== Probable CtpA-like serine protease (SAOUHSC_01427), Staphylococcus aureus ==

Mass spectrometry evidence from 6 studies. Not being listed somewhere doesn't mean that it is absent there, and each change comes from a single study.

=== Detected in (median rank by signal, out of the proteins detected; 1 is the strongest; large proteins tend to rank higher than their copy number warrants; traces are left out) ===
* cultured cells: rank 790 of 1600 (4 studies, 740 to 840)

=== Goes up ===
* A549 cell infection environment vs TSB medium [ciprofloxacin-resistant Staphylococcus aureus (strain NCTC 8325 background)]: 3.4× (n=3)
* A549 cell infection environment vs TSB medium [ciprofloxacin-sensitive Staphylococcus aureus (strain NCTC 8325 background)]: 2.1× (n=3)

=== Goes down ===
* monensin-resistant mutant 2 vs susceptible parent strain [Staphylococcus aureus USA300 JE2 strains grown in Mueller-Hinton broth]: 1.7× (n=2)
* monensin-resistant mutant 4 vs susceptible parent strain [Staphylococcus aureus USA300 JE2 strains grown in Mueller-Hinton broth]: 1.5× (n=2)

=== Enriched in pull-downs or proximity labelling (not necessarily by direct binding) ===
* ABP3 probe (2 uM) vs DMSO [activity-based probe pull-downs from Staphylococcus aureus cells]: quantified only in ABP3 2uM (n=3)
* 10 uM ML293 probe vs DMSO [probe-labelled lysate of Staphylococcus aureus NCTC 8325 cells, enriched on avidin beads]: 260× (n=4)
* 1 uM ML293 probe vs DMSO [probe-labelled lysate of Staphylococcus aureus NCTC 8325 cells, enriched on avidin beads]: 45× (n=4)